SCO1544 (Thioredoxin domain-containing protein), Streptomyces coelicolor

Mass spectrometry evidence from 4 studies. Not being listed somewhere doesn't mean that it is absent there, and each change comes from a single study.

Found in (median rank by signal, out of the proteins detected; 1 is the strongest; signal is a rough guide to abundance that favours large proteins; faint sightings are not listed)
- cultured cells [rank 560 of 1800 (3 studies, 190 to 980)]

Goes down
- mycelium of Streptomyces coelicolor M1152 from batch fermentations; 65 h vs 33 h after inoculation (after vs before phosphate depletion): 3.7× (n=3)
- Streptomyces coelicolor colonies grown on SFM agar; strain 9H1A vs wild type: 3× (n=3)
- Streptomyces coelicolor colonies grown on SFM agar; strain 9H1B vs wild type: 2.6× (n=3)